Comtd1 Catechol-O-methyltransferase domain containing 1 in Rattus norvegicus [D3ZM21]

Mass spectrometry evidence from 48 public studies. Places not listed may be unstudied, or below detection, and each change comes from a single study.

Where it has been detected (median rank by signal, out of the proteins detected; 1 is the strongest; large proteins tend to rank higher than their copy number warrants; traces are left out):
- spinal dorsal horn	rank 500 of 1700 (1 study)
- atrial cardiomyocytes	rank 940 of 4400 (1 study)
- kidney tubules	rank 1200 of 5900 (1 study)
- cochlea	rank 780 of 2000 (1 study)
- bone marrow mesenchymal stromal cells	rank 1500 of 7300 (1 study)
- frontal cortex	rank 1600 of 6700 (1 study)
- trigeminal ganglion	rank 1400 of 4800 (1 study)
- cerebral cortex	rank 1400 of 3900 (1 study)
- cerebellar white matter	rank 1700 of 4900 (1 study)
- nucleus accumbens	rank 1900 of 5900 (2 studies, 1100 to 2700)
- NR8383 cells	rank 2000 of 6000 (1 study)
- kidney	rank 2100 of 6500 (2 studies, 2000 to 2200)
- brain	rank 2000 of 5700 (2 studies, 1300 to 2800)
- ovary	rank 1300 of 2400 (1 study)
- primary hepatocytes	rank 1300 of 2200 (1 study)
- cardiac fibroblasts	rank 1500 of 2800 (1 study)
- cerebellum molecular layer	rank 2200 of 5100 (1 study)
- Sertoli cells	rank 2000 of 4400 (1 study)
- heart left ventricle	rank 1800 of 3300 (2 studies, 1500 to 2100)
- heart	rank 2200 of 4600 (5 studies, 1700 to 4600)
- cultured neuronal cells	rank 2600 of 6300 (1 study)
- liver	rank 2200 of 4300 (4 studies, 1200 to 3500)
- neocortex	rank 1900 of 3300 (1 study)
- cardiomyocytes	rank 2000 of 3500 (2 studies, 1500 to 2500)
- hippocampus	rank 2400 of 4800 (7 studies, 1400 to 3300)
- glomerulus	rank 2700 of 6200 (1 study)
- medial amygdala	rank 2400 of 4500 (1 study)
- RCS cells	rank 2200 of 3400 (1 study)
- cortical neurons	rank 2900 of 4700 (1 study)
- spinal cord	rank 3500 of 6700 (2 studies, 2700 to 4400)
- neurointermediate lobe of pituitary	rank 4500 of 7300 (2 studies, 3700 to 5400)
- INS-1E cells	rank 6300 of 10000 (1 study)

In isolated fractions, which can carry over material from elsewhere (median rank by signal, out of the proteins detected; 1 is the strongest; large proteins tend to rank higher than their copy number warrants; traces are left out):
- liver, microsomes	rank 760 of 5400 (1 study)
- frontal cortex, synaptosomes	rank 1000 of 6700 (1 study)

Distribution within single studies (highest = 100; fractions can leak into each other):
- kidney 100, skeletal muscle 48, testis 29, lung 28
- microvascular fragment spheroids 100, angiotumoroids 77, tumor cell spheroids 42

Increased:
- angiotumoroids of primary rat breast tumor cells co-cultured with adipose-derived microvascular fragments in low-attachment culture vs spheroids of primary rat breast tumor cells grown in low-attachment culture; angiotumoroid (tumor cells plus microvascular fragments) vs tumor cell spheroid: 1.7-fold (n=4)

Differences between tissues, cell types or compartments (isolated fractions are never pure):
- Rattus norvegicus INS-1E cells; membrane fraction vs total lysate: 1.7-fold higher (n=3)
- Rattus norvegicus; tubules vs glomeruli, after ex vivo perifusion: 2.9-fold higher (n=3)
- Rattus norvegicus; lung vs kidney: 3.8-fold lower (n=4)
- Rattus norvegicus; leg muscle vs kidney: 1.8-fold lower (n=4)
- Rattus norvegicus; testis vs kidney: 3.4-fold lower (n=4)